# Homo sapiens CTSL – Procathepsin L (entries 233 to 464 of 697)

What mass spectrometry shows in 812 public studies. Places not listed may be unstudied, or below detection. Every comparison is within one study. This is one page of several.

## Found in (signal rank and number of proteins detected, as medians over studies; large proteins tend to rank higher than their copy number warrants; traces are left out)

* MRC-5 cells  rank 2200 of 4700 (2 studies, 1700 to 2800)
* sperm  rank 2300 of 5000 (5 studies, 850 to 4300)
* pancreatic cancer cells  rank 2700 of 7000 (2 studies, 1300 to 4200)
* liver sinusoidal endothelial cells  rank 2700 of 6800 (1 study)
* OVCAR-8 cells  rank 2600 of 6300 (2 studies, 1100 to 4100)
* A549 cells (Homo sapiens with Human adenovirus C serotype 5)  rank 2500 of 5600 (1 study)
* A549-ACE2 cells (Homo sapiens with Severe acute respiratory syndrome coronavirus 2)  rank 2500 of 5700 (3 studies, 1800 to 2500)
* spleen  rank 1900 of 3200 (1 study)
* urinary bladder  rank 2200 of 4600 (1 study)
* HUVEC  rank 2900 of 7500 (4 studies, 1300 to 4100)
* sonicate fluid  rank 1700 of 2700 (1 study)
* RD cells  rank 2900 of 7700 (2 studies, 2800 to 3100)
* 2102Ep cells  rank 1900 of 3200 (1 study)
* MEL202 R625G-DEG cells  rank 3000 of 7900 (1 study)
* myoblasts (Homo sapiens with Zika virus)  rank 2000 of 3300 (1 study)
* kidney tubular epithelial cells  rank 3300 of 9200 (1 study)
* SK-MEL-2 cells  rank 2800 of 6600 (1 study)
* SKOV3-IP1 cells  rank 2700 of 6300 (1 study)
* trophoblast stem cells  rank 2500 of 5200 (2 studies, 1500 to 3500)
* coronary artery endothelial cells  rank 2200 of 3900 (4 studies, 1300 to 2300)
* gastric cancer cell lines  rank 3000 of 7500 (1 study)
* internal thoracic artery endothelial cells  rank 1900 of 3000 (1 study)
* SCC-25 cells  rank 2000 of 3300 (1 study)
* Huh7 cells  rank 3000 of 7400 (9 studies, middle half 2900 to 3200)
* paraganglioma  rank 2000 of 3500 (1 study)
* left ventricle myocardium  rank 1800 of 2700 (1 study)
* CHLA-266 cells  rank 1800 of 2700 (1 study)
* blastocyst  rank 2700 of 5800 (1 study)
* melanoma tumor  rank 1800 of 2700 (1 study)
* brainstem organoids  rank 1900 of 3000 (1 study)
* MCF10A cells  rank 3000 of 7200 (5 studies, 2000 to 4700)
* Hs 766T cells  rank 1900 of 2700 (1 study)
* naive pluripotent stem cells  rank 2300 of 4300 (1 study)
* iPSC-derived neurons  rank 3100 of 7400 (4 studies, 2800 to 5200)
* MCF-7 cells  rank 2900 of 6600 (16 studies, middle half 2300 to 3900)
* kidney tubulointerstitium  rank 3000 of 6800 (1 study)
* right atrial appendage  rank 2300 of 3900 (1 study)
* MD55A3 cells  rank 3200 of 7700 (1 study)
* SUM159PT cells  rank 2700 of 5400 (2 studies, 2400 to 2900)
* pancreatic cancer cell lines  rank 2200 of 3500 (1 study)
* hepatocytes  rank 2300 of 4100 (5 studies, 630 to 2800)
* femoral artery  rank 2200 of 3600 (1 study)
* ovarian tumor  rank 3100 of 7300 (3 studies, 1800 to 3300)
* astrocytes  rank 2500 of 4800 (2 studies, 1700 to 3400)
* HMC3 cells  rank 3300 of 8100 (2 studies, 3000 to 3600)
* MIA PaCa-2 cells  rank 2800 of 5600 (8 studies, middle half 2000 to 3700)
* colon  rank 2600 of 4800 (3 studies, 1400 to 3300)
* GAMG cells  rank 3100 of 7000 (2 studies)
* Huh7 xenograft tumor (Homo sapiens with Mus musculus)  rank 2500 of 4400 (1 study)
* GP2d cells  rank 2900 of 6200 (1 study)
* OECM-1 cells  rank 3100 of 6700 (1 study)
* Mono-Mac-6 cells  rank 2900 of 6000 (1 study)
* MRC-5 cells (Homo sapiens with Simian adenovirus Y25 with Severe acute respiratory syndrome coronavirus 2)  rank 2900 of 5900 (1 study)
* EGI-1 cells  rank 2900 of 5800 (1 study)
* thyroid gland  rank 2400 of 4100 (2 studies, 2200 to 2600)
* HT-1080 cells  rank 3400 of 8200 (3 studies, 2500 to 3700)
* A549 cells (Homo sapiens with Influenza B virus)  rank 2800 of 5300 (1 study)
* skin tumor  rank 3100 of 6500 (1 study)
* keratinocytes  rank 2500 of 4100 (4 studies, 1800 to 2800)
* SK-N-SH cells  rank 2200 of 3300 (1 study)
* 3D bone model  rank 2200 of 3300 (1 study)
* cartilage chondrocytes  rank 2100 of 3100 (1 study)
* EA.hy926 cells  rank 3400 of 7900 (2 studies, 2900 to 4000)
* iPSC-derived midbrain dopaminergic neurons  rank 3200 of 6800 (2 studies, 3100 to 3200)
* BxPC-3 cells  rank 2200 of 3400 (1 study)
* OMM2.3 cells  rank 2200 of 3300 (1 study)
* THP-1 cells  rank 3000 of 6100 (9 studies, middle half 1400 to 3800)
* pancreatic neuroendocrine neoplasm  rank 3200 of 7000 (1 study)
* RERF-LC-KJ cells  rank 2200 of 3300 (1 study)
* white matter  rank 2800 of 5200 (2 studies, 2200 to 3400)
* brain microvascular endothelial cells  rank 3100 of 6500 (2 studies, 2900 to 3400)
* NCI-H1650 cells  rank 2300 of 3300 (1 study)
* metastatic pancreatic ductal adenocarcinoma tumor  rank 3300 of 7000 (1 study)
* GSC456 glioblastoma stem cells  rank 3300 of 7000 (1 study)
* BE(2)-C cells  rank 3400 of 7400 (1 study)
* AML cells  rank 3000 of 6000 (1 study)
* SK-N-BE(2)-C cells  rank 2700 of 4700 (1 study)
* proximal tubular epithelial cells  rank 3100 of 6400 (1 study)
* HCT116 cells  rank 3100 of 6100 (10 studies, middle half 2000 to 3500)
* HFF-1 cells  rank 2700 of 4700 (4 studies, 1500 to 3100)
* medulloblastoma  rank 3400 of 7200 (1 study)
* right atrium  rank 2900 of 5300 (1 study)
* pluripotent stem cells  rank 3000 of 5600 (1 study)
* stem cell-derived islets  rank 2700 of 4700 (1 study)
* tonsil  rank 2800 of 5000 (1 study)
* PEO1 cells  rank 3200 of 6300 (1 study)
* pancreatic tumor  rank 3700 of 8200 (2 studies, 3100 to 4200)
* BT-20 cells  rank 2500 of 4000 (1 study)
* iPSC-derived myoblasts  rank 3100 of 5700 (1 study)
* BLM cells  rank 3600 of 7700 (1 study)
* OCI-AML2 cells  rank 3200 of 6100 (1 study)
* nasal mucosa  rank 2600 of 4000 (1 study)
* N/TERT-1 keratinocytes  rank 3400 of 6900 (1 study)
* rectal cancer  rank 2600 of 4000 (1 study)
* colon organoids  rank 3400 of 6800 (1 study)
* left atrium  rank 3000 of 5300 (1 study)
* SW480 cells  rank 3300 of 6500 (5 studies, 2100 to 5900)
* hematopoietic stem cells  rank 2400 of 3500 (1 study)
* HFFF-TERT fibroblasts (Homo sapiens with Human betaherpesvirus 5)  rank 3500 of 7000 (2 studies, 2800 to 4100)
* left ventricle  rank 3100 of 5600 (4 studies, 2500 to 3600)
* iPSC-derived astrocytes (Homo sapiens with JC polyomavirus)  rank 3600 of 7600 (1 study)
* prostate cancer cells  rank 3800 of 8400 (2 studies, 2000 to 5600)
* 293T cells  rank 3600 of 7600 (1 study)
* H1299 cells  rank 3600 of 7300 (3 studies, 1600 to 4800)
* HEK293 cells  rank 3600 of 7100 (20 studies, middle half 2900 to 3900)
* 293T cells (Homo sapiens with Severe acute respiratory syndrome coronavirus 2)  rank 3700 of 7600 (1 study)
* dermal microvascular endothelial cells  rank 3500 of 6700 (2 studies, 3100 to 3800)
* NCI-H1568 cells  rank 3600 of 7200 (1 study)
* H4 cells  rank 3000 of 5100 (1 study)
* 22Rv1 cells  rank 3300 of 5900 (2 studies, 3000 to 3500)
* induced pluripotent stem cells  rank 3800 of 7800 (10 studies, middle half 2900 to 4300)
* Hs 578T cells  rank 3200 of 5500 (1 study)
* SaOS-2 cells  rank 3600 of 7000 (1 study)
* LNCaP cells  rank 3500 of 6600 (3 studies, 2600 to 4300)
* heart left ventricle  rank 3600 of 6800 (2 studies, 3300 to 3800)
* SU.86.86 cells  rank 3900 of 7900 (1 study)
* renal proximal tubular epithelial cells  rank 3800 of 7500 (1 study)
* A2780 cells  rank 3700 of 7300 (1 study)
* SW620 cells  rank 3700 of 7200 (1 study)
* MM6 cells  rank 3400 of 5900 (1 study)
* iPSC-derived midbrain progenitor cells  rank 3600 of 6700 (1 study)
* HEK293T cells  rank 3600 of 6700 (12 studies, middle half 2700 to 4300)
* jejunal enterocytes  rank 3500 of 6200 (1 study)
* colon goblet cells  rank 3600 of 6800 (1 study)
* MCF7 and T47D cells  rank 3800 of 7400 (1 study)
* embryonic stem cells  rank 4000 of 8100 (4 studies, 2800 to 6200)
* osteosarcoma cells  rank 3800 of 7100 (1 study)
* BT-474 cells  rank 3800 of 7300 (2 studies, 2900 to 4800)
* cerebral organoids  rank 3700 of 6800 (3 studies, 1900 to 4000)
* frontal cortex  rank 3400 of 5500 (2 studies, 2000 to 4700)
* glioblastoma cells  rank 4300 of 8700 (2 studies, 4200 to 4300)
* MOLM-13 cells  rank 4000 of 7600 (2 studies, 3900 to 4000)
* iPSC-derived dopaminergic neurons  rank 4300 of 8800 (1 study)
* renal proximal tubular epithelial cells (Homo sapiens with BK polyomavirus)  rank 4000 of 7500 (1 study)
* A375R cells  rank 3400 of 5600 (1 study)
* SH-SY5Y cells  rank 4100 of 8000 (8 studies, middle half 3000 to 5500)
* MM1 cells  rank 3700 of 6400 (2 studies)
* hepatic stellate cells  rank 3700 of 6400 (1 study)
* HaCaT cells  rank 4400 of 9000 (2 studies, 3500 to 5300)
* astrocytes (Homo sapiens with Severe acute respiratory syndrome coronavirus 2)  rank 3500 of 5600 (1 study)
* cervical squamous cell carcinoma cells  rank 3700 of 6300 (1 study)
* bladder cancer cell lines  rank 3300 of 4900 (1 study)
* NT2-D1 cells  rank 3300 of 4800 (1 study)
* A549 cells (Homo sapiens with Simian adenovirus Y25 with Severe acute respiratory syndrome coronavirus 2)  rank 3800 of 6400 (1 study)
* HEL cells  rank 3500 of 5500 (1 study)
* iPSC-derived cardiac cells  rank 3900 of 6800 (1 study)
* anterior lens capsule  rank 3500 of 5500 (1 study)
* UT-7 cells  rank 3600 of 5900 (1 study)
* colon cancer cells  rank 3700 of 6100 (1 study)
* cancer cell lines  rank 4000 of 6900 (2 studies, 3300 to 4600)
* N/TERT keratinocytes  rank 3300 of 4700 (1 study)
* HFFF-TERT fibroblasts  rank 4000 of 6900 (2 studies, 3500 to 4400)
* ML-2 cells  rank 3700 of 5800 (1 study)
* Hep3B2.1-7 cells  rank 3900 of 6600 (1 study)
* transplanted colon organoids  rank 4000 of 6700 (1 study)
* HAP1 cells  rank 4200 of 7600 (5 studies, 2200 to 6400)
* breast  rank 4000 of 6600 (2 studies, 3800 to 4100)
* astrocytes (Homo sapiens with Human immunodeficiency virus 1 with Severe acute respiratory syndrome coronavirus 2)  rank 3600 of 5600 (1 study)
* induced neurons  rank 4300 of 7600 (3 studies, 2100 to 5200)
* giant cell tumor of bone cells  rank 4100 of 7000 (1 study)
* SK-N-BE(2) cells  rank 4300 of 7600 (1 study)
* exocrine pancreas parenchyma  rank 3800 of 5900 (1 study)
* K029A cells  rank 4000 of 6600 (1 study)
* breast tumor  rank 4100 of 6700 (1 study)
* bronchial epithelial cells (Homo sapiens with Severe acute respiratory syndrome coronavirus 2)  rank 3600 of 5400 (1 study)
* vertebra  rank 3800 of 5700 (1 study)
* LM2 cells  rank 4300 of 7400 (1 study)
* KYSE-270 cells  rank 4600 of 8300 (1 study)
* pancreatic stroma  rank 3700 of 5300 (1 study)
* PC-3 cells  rank 4500 of 7600 (3 studies, 3400 to 6100)
* fibroblasts (Homo sapiens with Murine respirovirus)  rank 4400 of 7300 (1 study)
* Huh7 cells (Homo sapiens with MERS coronavirus)  rank 4300 of 6900 (1 study)
* HEK293 Flp-In cells  rank 4900 of 8400 (1 study)
* NCI-H1975 cells  rank 4800 of 7900 (1 study)
* A431 cells  rank 4800 of 8000 (2 studies, 4200 to 5500)
* Huh7 cells (Homo sapiens with SARS coronavirus)  rank 4400 of 6500 (1 study)
* exocrine pancreas  rank 4500 of 6700 (1 study)
* embryoid bodies  rank 5500 of 9500 (1 study)
* MFM223 and MDA-MB-231 cells  rank 4700 of 6900 (1 study)
* Flp-In 293 cells  rank 5000 of 7700 (1 study)
* SK-MEL-147 cells  rank 5100 of 8000 (1 study)
* Ewing sarcoma cells  rank 4900 of 7300 (1 study)
* Jurkat cells  rank 5100 of 7500 (1 study)
* cultured cancer cells  rank 5500 of 8300 (1 study)
* LS1034 cells  rank 5400 of 7900 (1 study)

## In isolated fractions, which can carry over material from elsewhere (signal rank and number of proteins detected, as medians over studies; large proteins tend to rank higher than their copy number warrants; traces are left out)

* BT-549 cells, extracellular vesicles  rank 2 of 110 (1 study)
* RKO cells, culture medium  rank 30 of 2200 (1 study)
* MHCC97L cells, culture medium  rank 24 of 1100 (1 study)
* A549 cells, culture medium  rank 54 of 2900 (2 studies, 34 to 73)
* JEG-3 cells, extracellular vesicles (Homo sapiens with Zika virus)  rank 45 of 1600 (1 study)
* colorectal cancer organoids, culture medium  rank 81 of 3700 (1 study)
* JEG-3 cells, extracellular vesicles  rank 54 of 1600 (1 study)
* ASC52telo cells, extracellular vesicles  rank 100 of 3700 (1 study)
* MIA PaCa-2 cells, culture medium  rank 97 of 2500 (3 studies, 52 to 250)
* LS1034 cells, culture medium  rank 160 of 5700 (1 study)
* THP-1 macrophages, culture medium  rank 94 of 1200 (1 study)
* HS-5 cells, culture medium  rank 140 of 1900 (1 study)
* seminal plasma, extracellular vesicles  rank 83 of 720 (1 study)
* LoVo cells, culture medium  rank 140 of 2100 (1 study)
* K562 cells, lysosomes  rank 190 of 3700 (1 study)
* urine, extracellular vesicles  rank 150 of 2200 (4 studies, 100 to 330)
* hTERT-RPE1 cells, culture medium  rank 79 of 540 (1 study)
* MCF-7 cells, culture medium  rank 93 of 580 (1 study)
* pancreatic stellate cells, culture medium  rank 200 of 2100 (1 study)
* adipose-derived mesenchymal stromal cells, culture medium  rank 140 of 870 (4 studies, 86 to 170)
* adipose-derived mesenchymal stem cells, culture medium  rank 79 of 270 (1 study)
* WI-26 fibroblasts, culture medium  rank 220 of 2000 (1 study)
* nasal epithelial cells, mucus  rank 330 of 4000 (1 study)
* cerebrospinal fluid, bead-enriched fraction  rank 210 of 1500 (1 study)
* IMR-90 cells, lysosomes  rank 210 of 1300 (1 study)
* SW480 cells, culture medium  rank 350 of 3700 (2 studies, 220 to 480)
* BxPC-3 cells, culture medium  rank 300 of 2600 (1 study)
* adipose-derived stem cells, culture medium  rank 160 of 700 (1 study)
* pancreatic ductal adenocarcinoma cells, secretome  rank 350 of 3100 (1 study)
* PANC-1 cells, culture medium  rank 310 of 2000 (2 studies, 55 to 570)
* Kelly cells, culture medium  rank 180 of 690 (1 study)
* endometrial stromal cells, culture medium  rank 180 of 620 (1 study)
* K562 cells, mitochondria soluble fraction  rank 350 of 2200 (1 study)
* engineered vascular tissue, soluble extract  rank 690 of 8100 (1 study)
* circulating angiogenic cells, culture medium  rank 260 of 1100 (1 study)
* bone marrow mesenchymal stem cells, culture medium  rank 250 of 870 (1 study)
* Caco-2 cells, culture medium  rank 390 of 2100 (2 studies, 370 to 400)
* H1703 cells, culture medium  rank 280 of 1100 (1 study)
* mesenchymal stromal cells, extracellular vesicles  rank 410 of 2200 (1 study)
* HEK293T cells, culture medium  rank 360 of 1600 (1 study)
* K562 cells, mitochondria insoluble fraction  rank 470 of 2700 (1 study)
* fibroblasts, culture medium  rank 380 of 1700 (1 study)
* A549 cells, late endosomes (Homo sapiens with Influenza A virus)  rank 790 of 7200 (1 study)
* bronchial epithelial cells, mucus  rank 590 of 4000 (1 study)
* glioblastoma cells, culture medium  rank 470 of 2400 (1 study)
* H2228 cells, culture medium  rank 370 of 1300 (1 study)
* bone marrow mesenchymal stromal cells, culture medium  rank 450 of 1900 (1 study)